# PE 40:0

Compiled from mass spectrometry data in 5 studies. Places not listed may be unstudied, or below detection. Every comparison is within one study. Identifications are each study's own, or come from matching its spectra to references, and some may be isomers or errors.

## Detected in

  BT-549 cells (Homo sapiens) — 1 study
  kidney (Mus musculus) — 1 study
  blood serum (Mus musculus) — 1 study
  distal colon (Rattus norvegicus) — 1 study
  cultured cells (Trypanosoma brucei brucei) — 1 study

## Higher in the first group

  human BT-549 breast cancer cells; ACSL1 siRNA vs non-targeting siRNA, both with vehicle: 2.5x (n=3)

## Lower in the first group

  human BT-549 breast cancer cells; eleostearic acid (25 µM, 8 h) vs vehicle, both with ACSL1 siRNA: 2.5x (n=3)